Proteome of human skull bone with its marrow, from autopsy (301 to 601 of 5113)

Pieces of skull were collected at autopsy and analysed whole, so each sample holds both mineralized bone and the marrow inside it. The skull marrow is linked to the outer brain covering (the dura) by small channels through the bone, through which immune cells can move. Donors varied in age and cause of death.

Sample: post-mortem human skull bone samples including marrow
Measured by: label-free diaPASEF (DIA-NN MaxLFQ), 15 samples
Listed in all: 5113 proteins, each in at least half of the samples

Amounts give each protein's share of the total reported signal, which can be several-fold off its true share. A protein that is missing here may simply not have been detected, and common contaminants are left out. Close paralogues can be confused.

301. ATP5F1D, ATP synthase F(1) complex subunit delta, mitochondrial | 0.055%
302. APMAP, Adipocyte plasma membrane-associated protein | 0.055%
303. ARPC2, Actin-related protein 2/3 complex subunit 2 | 0.055%
304. AOC3, Amine oxidase [copper-containing] 3 | 0.054%
305. TFRC, Transferrin receptor protein 1 | 0.054%
306. TCP1, T-complex protein 1 subunit alpha | 0.054%
307. PARK7, Parkinson disease protein 7 | 0.054%
308. CPNE3, Copine-3 | 0.054%
309. CS, Citrate synthase, mitochondrial | 0.053%
310. HPRT1, Hypoxanthine-guanine phosphoribosyltransferase | 0.053%
311. SUB1, Activated RNA polymerase II transcriptional coactivator p15 | 0.053%
312. MDH2, Malate dehydrogenase, mitochondrial | 0.053%
313. SFPQ, Splicing factor, proline- and glutamine-rich | 0.052%
314. ARPC4, Actin-related protein 2/3 complex subunit 4 | 0.052%
315. LUM, Lumican | 0.052%
316. AK1, Adenylate kinase isoenzyme 1 | 0.052%
317. TAF1, Transcription initiation factor TFIID subunit 1 | 0.052%, found in 13 of 15
318. ACAT1, Acetyl-CoA acetyltransferase, mitochondrial | 0.052%
319. CAPZA1, F-actin-capping protein subunit alpha-1 | 0.052%
320. VAT1, Synaptic vesicle membrane protein VAT-1 homolog | 0.052%
321. CCT7, T-complex protein 1 subunit eta | 0.052%
322. CAP1, Adenylyl cyclase-associated protein 1 | 0.052%
323. CSTB, Cystatin-B | 0.052%
324. IGKV2-28/IGKV2D-29/IGKV2-40/…, Immunoglobulin kappa variable 2-28 | 0.051%
325. IGKV3-20, Immunoglobulin kappa variable 3-20 | 0.051%
326. SRI, Sorcin | 0.051%
327. RPL15, Large ribosomal subunit protein eL15 | 0.051%
328. RRBP1, Ribosome-binding protein 1 | 0.051%
329. AMBP, Protein AMBP | 0.051%
330. UQCRC1, Cytochrome b-c1 complex subunit 1, mitochondrial | 0.051%
331. RAB11B, Ras-related protein Rab-11B | 0.051%
332. RAB35, Ras-related protein Rab-35 | 0.051%
333. TMED9, Transmembrane emp24 domain-containing protein 9 | 0.05%
334. GSTO1, Glutathione S-transferase omega-1 | 0.05%
335. PCBP1, Poly(rC)-binding protein 1 | 0.05%
336. KLHDC8B, Kelch domain-containing protein 8B | 0.05%, found in 14 of 15
337. MYH14, Myosin-14 | 0.05%
338. XRCC6, X-ray repair cross-complementing protein 6 | 0.05%
339. ALAD, Delta-aminolevulinic acid dehydratase | 0.049%
340. MED23, Mediator of RNA polymerase II transcription subunit 23 | 0.049%
341. VDAC2, Non-selective voltage-gated ion channel VDAC2 | 0.049%
342. SH3BGRL, Adapter SH3BGRL | 0.049%
343. DCN, Decorin | 0.049%
344. ALDH2, Aldehyde dehydrogenase, mitochondrial | 0.048%
345. DLST, Dihydrolipoyllysine-residue succinyltransferase component of 2-oxoglutarate dehydrogenase complex, mitochondrial | 0.048%
346. RPS8, Small ribosomal subunit protein eS8 | 0.048%
347. YWHAG, 14-3-3 protein gamma | 0.048%
348. LAP3, Cytosol aminopeptidase | 0.048%
349. HADHA, Trifunctional enzyme subunit alpha, mitochondrial | 0.048%
350. ALDH1A1, Aldehyde dehydrogenase 1A1 | 0.047%
351. STIP1, Stress-induced-phosphoprotein 1 | 0.047%
352. TGFBI, Transforming growth factor-beta-induced protein ig-h3 | 0.047%
353. SPTBN1, Spectrin beta chain, non-erythrocytic 1 | 0.047%
354. CCT4, T-complex protein 1 subunit delta | 0.047%
355. SOD2, Superoxide dismutase [Mn], mitochondrial | 0.047%
356. G6PD, Glucose-6-phosphate 1-dehydrogenase | 0.046%
357. ITIH2, Inter-alpha-trypsin inhibitor heavy chain H2 | 0.046%
358. APOE, Apolipoprotein E | 0.046%
359. RABL3, Rab-like protein 3 | 0.046%
360. SET, Protein SET | 0.046%
361. PA2G4, Proliferation-associated protein 2G4 | 0.046%
362. PSMA1, Proteasome subunit alpha type-1 | 0.046%
363. CCT3, T-complex protein 1 subunit gamma | 0.046%
364. FRMD4B, FERM domain-containing protein 4B | 0.046%
365. C4A/C4B, Complement C4-A | 0.045%
366. MYH11, Myosin-11 | 0.045%
367. RPL35A, Large ribosomal subunit protein eL33 | 0.045%
368. DIAPH1, Protein diaphanous homolog 1 | 0.045%
369. RNH1, Ribonuclease inhibitor | 0.045%
370. ATP5PD, ATP synthase peripheral stalk subunit d, mitochondrial | 0.045%
371. GOT2, Aspartate aminotransferase, mitochondrial | 0.045%
372. A1BG, Alpha-1B-glycoprotein | 0.045%
373. COL6A2, Collagen alpha-2(VI) chain | 0.045%
374. MTHFD1, C-1-tetrahydrofolate synthase, cytoplasmic | 0.045%
375. COTL1, Coactosin-like protein | 0.045%
376. LMNB1, Lamin-B1 | 0.044%
377. TBCK, TBC domain-containing protein kinase-like protein | 0.044%
378. ARF5, ADP-ribosylation factor 5 | 0.044%
379. GLUD1, Glutamate dehydrogenase 1, mitochondrial | 0.044%
380. FCN1, Ficolin-1 | 0.044%
381. COL12A1, Collagen alpha-1(XII) chain | 0.044%
382. CA3, Carbonic anhydrase 3 | 0.044%
383. APEH, Acylamino-acid-releasing enzyme | 0.044%
384. ITGA2B, Integrin alpha-IIb | 0.044%
385. AOC2/AOC3, Amine oxidase [copper-containing] 2 | 0.044%
386. ACTR3, Actin-related protein 3 | 0.044%
387. DES, Desmin | 0.044%
388. LMAN2, Vesicular integral-membrane protein VIP36 | 0.044%
389. RPS19, Small ribosomal subunit protein eS19 | 0.043%
390. ARHGDIA, Rho GDP-dissociation inhibitor 1 | 0.043%
391. CCT6A, T-complex protein 1 subunit zeta | 0.043%
392. LAMP1, Lysosome-associated membrane glycoprotein 1 | 0.043%
393. HEBP1, Heme-binding protein 1 | 0.043%
394. ECH1, Delta(3,5)-Delta(2,4)-dienoyl-CoA isomerase, mitochondrial | 0.043%
395. ANP32B, Acidic leucine-rich nuclear phosphoprotein 32 family member B | 0.043%
396. SPTBN2, Spectrin beta chain, non-erythrocytic 2 | 0.043%
397. GLRX, Glutaredoxin-1 | 0.043%
398. RPN2, Dolichyl-diphosphooligosaccharide--protein glycosyltransferase subunit 2 | 0.043%
399. NME1, Nucleoside diphosphate kinase A | 0.042%
400. PRG3, Proteoglycan 3 | 0.042%
401. COX5B, Cytochrome c oxidase subunit 5B, mitochondrial | 0.042%
402. SMC1A, Structural maintenance of chromosomes protein 1A | 0.042%
403. RPLP0, Large ribosomal subunit protein uL10 | 0.042%
404. STT3A, Dolichyl-diphosphooligosaccharide--protein glycosyltransferase subunit STT3A | 0.042%
405. H1-10, Histone H1.10 | 0.041%
406. CLEC12A, C-type lectin domain family 12 member A | 0.041%, found in 14 of 15
407. ABCB6, ATP-binding cassette sub-family B member 6 | 0.041%
408. HINT1, Adenosine 5'-monophosphoramidase HINT1 | 0.041%
409. PSMA5, Proteasome subunit alpha type-5 | 0.041%
410. ATIC, Bifunctional purine biosynthesis protein ATIC | 0.041%
411. EPB42, Protein 4.2 | 0.04%
412. ARPC3, Actin-related protein 2/3 complex subunit 3 | 0.04%
413. RPL7, Large ribosomal subunit protein uL30 | 0.04%
414. DYNC1I2, Cytoplasmic dynein 1 intermediate chain 2 | 0.04%
415. PLEC, Plectin | 0.04%
416. SPTAN1, Spectrin alpha chain, non-erythrocytic 1 | 0.04%
417. TSPO, Translocator protein | 0.04%
418. RALY, RNA-binding protein Raly | 0.04%
419. CCT5, T-complex protein 1 subunit epsilon | 0.04%
420. ATP5F1C, ATP synthase F(1) complex subunit gamma, mitochondrial | 0.039%
421. RPS6, Small ribosomal subunit protein eS6 | 0.039%
422. PSMB1, Proteasome subunit beta type-1 | 0.039%
423. RPS3A, Small ribosomal subunit protein eS1 | 0.039%
424. S100A11, Protein S100-A11 | 0.039%
425. PSMA7, Proteasome subunit alpha type-7 | 0.039%
426. GLO1, Lactoylglutathione lyase | 0.039%
427. KIDINS220, Kinase D-interacting substrate of 220 kDa | 0.039%
428. NUTF2, Nuclear transport factor 2 | 0.039%
429. IDH1, Isocitrate dehydrogenase [NADP] cytoplasmic | 0.039%
430. AK2, Adenylate kinase 2, mitochondrial | 0.039%
431. RPL12, Large ribosomal subunit protein uL11 | 0.039%
432. HAGH, Hydroxyacylglutathione hydrolase, mitochondrial | 0.038%
433. PSMA3, Proteasome subunit alpha type-3 | 0.038%
434. UGGT1, UDP-glucose:glycoprotein glucosyltransferase 1 | 0.038%
435. IGLL5, Immunoglobulin lambda-like polypeptide 5 | 0.038%
436. FLOT2, Flotillin-2 | 0.038%
437. CAPN1, Calpain-1 catalytic subunit | 0.038%
438. RPL18, Large ribosomal subunit protein eL18 | 0.038%
439. DHRS7, Dehydrogenase/reductase SDR family member 7 | 0.038%
440. ATP5PO, ATP synthase peripheral stalk subunit OSCP, mitochondrial | 0.037%
441. FTSJ1, tRNA (cytidine(32)/guanosine(34)-2'-O)-methyltransferase | 0.037%
442. PSMB4, Proteasome subunit beta type-4 | 0.037%
443. PSME1, Proteasome activator complex subunit 1 | 0.037%
444. AIFM1, Apoptosis-inducing factor 1, mitochondrial | 0.037%
445. PDHA1, Pyruvate dehydrogenase E1 component subunit alpha, somatic form, mitochondrial | 0.037%
446. GSS, Glutathione synthetase | 0.037%
447. FERMT3, Fermitin family homolog 3 | 0.037%
448. IGHV3-7, Immunoglobulin heavy variable 3-7 | 0.037%
449. WDR87, WD repeat-containing protein 87 | 0.037%
450. UBA1, Ubiquitin-like modifier-activating enzyme 1 | 0.037%
451. RPS5, Small ribosomal subunit protein uS7 | 0.037%
452. RPS11, Small ribosomal subunit protein uS17 | 0.037%
453. EIF4A1, Eukaryotic initiation factor 4A-I | 0.037%
454. HBM, Hemoglobin subunit mu | 0.036%
455. VDAC1, Non-selective voltage-gated ion channel VDAC1 | 0.036%
456. RTN3, Reticulon-3 | 0.036%
457. IGHG4, Immunoglobulin heavy constant gamma 4 | 0.036%
458. EMD, Emerin | 0.036%
459. ACADVL, Very long-chain specific acyl-CoA dehydrogenase, mitochondrial | 0.036%
460. MACROH2A1, Core histone macro-H2A.1 | 0.036%
461. INCENP, Inner centromere protein | 0.036%
462. PHB2, Prohibitin-2 | 0.036%
463. CAPZA2, F-actin-capping protein subunit alpha-2 | 0.036%
464. BST1, ADP-ribosyl cyclase/cyclic ADP-ribose hydrolase 2 | 0.036%
465. TMEM109, Voltage-gated monoatomic cation channel TMEM109 | 0.036%
466. PSMB2, Proteasome subunit beta type-2 | 0.036%
467. SERPINB6, Serpin B6 | 0.036%
468. HMBS, Porphobilinogen deaminase | 0.035%
469. AHNAK, Neuroblast differentiation-associated protein AHNAK | 0.035%
470. RNF112, RING finger protein 112 | 0.035%, found in 13 of 15
471. RTEL1, Regulator of telomere elongation helicase 1 | 0.035%, found in 14 of 15
472. TUT7, Terminal uridylyltransferase 7 | 0.035%
473. ACTR2, Actin-related protein 2 | 0.035%
474. CPA3, Mast cell carboxypeptidase A | 0.035%
475. PCNA, Proliferating cell nuclear antigen | 0.035%
476. NONO, Non-POU domain-containing octamer-binding protein | 0.035%
477. ENO3, Beta-enolase | 0.035%
478. GPX1, Glutathione peroxidase 1 | 0.035%
479. PTK2, Focal adhesion kinase 1 | 0.035%
480. C4BPA, C4b-binding protein alpha chain | 0.035%
481. RPL8, Large ribosomal subunit protein uL2 | 0.034%
482. CLTCL1/CLTC, Clathrin heavy chain 2 | 0.034%
483. KCTD12, BTB/POZ domain-containing protein KCTD12 | 0.034%
484. UROD, Uroporphyrinogen decarboxylase | 0.034%
485. CD47, Leukocyte surface antigen CD47 | 0.034%
486. RPL34, Large ribosomal subunit protein eL34 | 0.034%
487. RPL10, Large ribosomal subunit protein uL16 | 0.034%
488. PAFAH1B1, Platelet-activating factor acetylhydrolase IB subunit beta | 0.034%
489. NOC3L, Nucleolar complex protein 3 homolog | 0.034%
490. HYOU1, Hypoxia up-regulated protein 1 | 0.034%
491. SRSF2, Serine/arginine-rich splicing factor 2 | 0.034%
492. MCM3, DNA replication licensing factor MCM3 | 0.034%
493. SH3BGRL3, SH3 domain-binding glutamic acid-rich-like protein 3 | 0.034%
494. APCS, Serum amyloid P-component | 0.034%
495. GPD1, Glycerol-3-phosphate dehydrogenase [NAD(+)], cytoplasmic | 0.034%
496. TPSB2/TPSAB1, Tryptase beta-2 | 0.033%
497. GMFG, Glia maturation factor gamma | 0.033%
498. CAPNS1, Calpain small subunit 1 | 0.033%
499. HLA-A, HLA class I histocompatibility antigen, A alpha chain | 0.033%
500. FSCN1, Fascin | 0.033%
501. TNC, Tenascin | 0.033%
502. SRP14, Signal recognition particle 14 kDa protein | 0.033%
503. ALYREF, THO complex subunit 4 | 0.033%
504. TXNL1, Thioredoxin-like protein 1 | 0.033%
505. ARL6IP5, PRA1 family protein 3 | 0.033%
506. SSBP1, Single-stranded DNA-binding protein, mitochondrial | 0.032%
507. APRT, Adenine phosphoribosyltransferase | 0.032%
508. ATP6V1A, V-type proton ATPase catalytic subunit A | 0.032%
509. ETFB, Electron transfer flavoprotein subunit beta | 0.032%
510. GSTP1, Glutathione S-transferase P | 0.032%
511. APOC1, Apolipoprotein C-I | 0.032%
512. CPOX, Oxygen-dependent coproporphyrinogen-III oxidase, mitochondrial | 0.032%
513. ITIH4, Inter-alpha-trypsin inhibitor heavy chain H4 | 0.032%
514. EML6, Echinoderm microtubule-associated protein-like 6 | 0.032%
515. BANF1, Barrier-to-autointegration factor | 0.032%
516. RPL13, Large ribosomal subunit protein eL13 | 0.032%
517. RPL11, Large ribosomal subunit protein uL5 | 0.032%
518. LTA4H, Leukotriene A-4 hydrolase | 0.032%
519. RPL30, Large ribosomal subunit protein eL30 | 0.032%
520. DPYSL2, Dihydropyrimidinase-related protein 2 | 0.032%
521. RHOG, Rho-related GTP-binding protein RhoG | 0.032%
522. AP2M1, AP-2 complex subunit mu | 0.032%
523. RPL7A, Large ribosomal subunit protein eL8 | 0.032%
524. C9, Complement component C9 | 0.032%
525. SEPTIN7, Septin-7 | 0.032%
526. ERP29, Endoplasmic reticulum resident protein 29 | 0.032%
527. RAB7A, Ras-related protein Rab-7a | 0.031%
528. TMX1, Thioredoxin-related transmembrane protein 1 | 0.031%
529. PGAM1, Phosphoglycerate mutase 1 | 0.031%
530. YWHAH, 14-3-3 protein eta | 0.031%
531. APOH, Beta-2-glycoprotein 1 | 0.031%
532. RPS20, Small ribosomal subunit protein uS10 | 0.031%
533. DECR1, 2,4-dienoyl-CoA reductase [(3E)-enoyl-CoA-producing], mitochondrial | 0.031%
534. MT-CO2, Cytochrome c oxidase subunit 2 | 0.031%
535. PSME2, Proteasome activator complex subunit 2 | 0.031%
536. RPL14, Large ribosomal subunit protein eL14 | 0.031%
537. SRSF3, Serine/arginine-rich splicing factor 3 | 0.031%
538. UQCRFS1, Cytochrome b-c1 complex subunit Rieske, mitochondrial | 0.031%
539. PLG, Plasminogen | 0.031%
540. RAB27A, Ras-related protein Rab-27A | 0.031%
541. CDC42, Cell division control protein 42 homolog | 0.031%
542. RPL38, Large ribosomal subunit protein eL38 | 0.031%
543. FLOT1, Flotillin-1 | 0.031%
544. EHD1, EH domain-containing protein 1 | 0.03%
545. DNAJB11, DnaJ homolog subfamily B member 11 | 0.03%
546. PDCD6IP, Programmed cell death 6-interacting protein | 0.03%
547. ERP44, Endoplasmic reticulum resident protein 44 | 0.03%
548. ACAA2, 3-ketoacyl-CoA thiolase, mitochondrial | 0.03%
549. MYH7/MYH6, Myosin-7 | 0.03%
550. XRCC5, X-ray repair cross-complementing protein 5 | 0.03%
551. MCM2, DNA replication licensing factor MCM2 | 0.03%, found in 14 of 15
552. ANP32A, Acidic leucine-rich nuclear phosphoprotein 32 family member A | 0.03%
553. MPST, 3-mercaptopyruvate sulfurtransferase | 0.03%
554. PYGL, Glycogen phosphorylase, liver form | 0.03%
555. SND1, Staphylococcal nuclease domain-containing protein 1 | 0.03%
556. EPB41, Protein 4.1 | 0.03%
557. MAN2B1, Lysosomal alpha-mannosidase | 0.03%
558. HNRNPM, Heterogeneous nuclear ribonucleoprotein M | 0.03%
559. MMP8, Neutrophil collagenase | 0.03%
560. APOA4, Apolipoprotein A-IV | 0.03%
561. IGHV6-1, Immunoglobulin heavy variable 6-1 | 0.03%
562. OAT, Ornithine aminotransferase, mitochondrial | 0.03%
563. HK1, Hexokinase-1 | 0.03%
564. PCMT1, Protein-L-isoaspartate(D-aspartate) O-methyltransferase | 0.03%
565. COL14A1, Collagen alpha-1(XIV) chain | 0.029%
566. CD9, CD9 antigen | 0.029%
567. RAB14, Ras-related protein Rab-14 | 0.029%
568. ITIH1, Inter-alpha-trypsin inhibitor heavy chain H1 | 0.029%
569. PRPF40A, Pre-mRNA-processing factor 40 homolog A | 0.029%
570. RPS21, Small ribosomal subunit protein eS21 | 0.029%
571. HNRNPA3, Heterogeneous nuclear ribonucleoprotein A3 | 0.029%
572. LMAN1, Protein ERGIC-53 | 0.029%
573. LRPPRC, Leucine-rich PPR motif-containing protein, mitochondrial | 0.029%
574. EMILIN1, EMILIN-1 | 0.029%
575. ITGB5, Integrin beta-5 | 0.029%
576. F13A1, Coagulation factor XIII A chain | 0.029%
577. OSBPL8, Oxysterol-binding protein-related protein 8 | 0.029%
578. HSPA1L, Heat shock 70 kDa protein 1-like | 0.029%
579. COL6A1, Collagen alpha-1(VI) chain | 0.029%
580. AK3, GTP:AMP phosphotransferase AK3, mitochondrial | 0.029%
581. PSMA6, Proteasome subunit alpha type-6 | 0.029%
582. OGN, Mimecan | 0.028%
583. PABPC1/PABPC3, Polyadenylate-binding protein 1 | 0.028%
584. IGKV3D-11/IGKV3-11, Immunoglobulin kappa variable 3D-11 | 0.028%, found in 13 of 15
585. SRSF1, Serine/arginine-rich splicing factor 1 | 0.028%
586. CEP290, Centrosomal protein of 290 kDa | 0.028%
587. BSG, Basigin | 0.028%
588. PKLR, Pyruvate kinase PKLR | 0.028%
589. RBMXL2/RBMX/RBMXL1, RNA-binding motif protein, X-linked-like-2 | 0.028%
590. GUSB, Beta-glucuronidase | 0.028%
591. ME2, NAD-dependent malic enzyme, mitochondrial | 0.028%
592. RPL26/RPL26L1, Large ribosomal subunit protein uL24 | 0.028%
593. IGHA2, Immunoglobulin heavy constant alpha 2 | 0.028%
594. HLA-DRA, HLA class II histocompatibility antigen, DR alpha chain | 0.028%
595. LRG1, Leucine-rich alpha-2-glycoprotein | 0.028%
596. GATD1, Glutamine amidotransferase-like class 1 domain-containing protein 1 | 0.028%, found in 14 of 15
597. PTX3, Pentraxin-related protein PTX3 | 0.028%
598. SNRPB/SNRPN, Small nuclear ribonucleoprotein-associated proteins B and B' | 0.028%
599. DAD1, Dolichyl-diphosphooligosaccharide--protein glycosyltransferase subunit DAD1 | 0.028%
600. ACO2, Aconitate hydratase, mitochondrial | 0.028%
601. ST13P5, Putative protein FAM10A5 | 0.028%